Alpha-globin 1 (HBA1), Oryctolagus cuniculus [G8ZF10]

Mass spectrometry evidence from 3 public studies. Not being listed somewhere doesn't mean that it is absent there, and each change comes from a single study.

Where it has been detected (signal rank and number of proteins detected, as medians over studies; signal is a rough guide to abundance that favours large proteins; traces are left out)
liver; rank 30 of 800 (2 studies, 18 to 43)

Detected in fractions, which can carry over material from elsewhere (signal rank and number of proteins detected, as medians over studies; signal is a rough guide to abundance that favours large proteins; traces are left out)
blood serum, depleted of abundant proteins (Oryctolagus cuniculus with Schistosoma japonicum); rank 7 of 280 (1 study)
blood serum, depleted of abundant proteins; rank 13 of 310 (1 study)